== fbln1 – Fibulin-1 in Danio rerio [O42182] ==

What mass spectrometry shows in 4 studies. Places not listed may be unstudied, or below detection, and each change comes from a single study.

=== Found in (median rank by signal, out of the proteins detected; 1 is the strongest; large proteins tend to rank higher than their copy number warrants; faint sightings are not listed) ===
- embryo  rank 1500 of 7700 (1 study)
- larval trunk  rank 1700 of 6800 (1 study)
- larva  rank 2400 of 6000 (1 study)

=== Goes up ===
- day 18 (early stationary phase) vs day 7 (mid-exponential phase) — zebrafish PAC2 embryonic cell line cultured cells — quantified only in day 18 (n=3)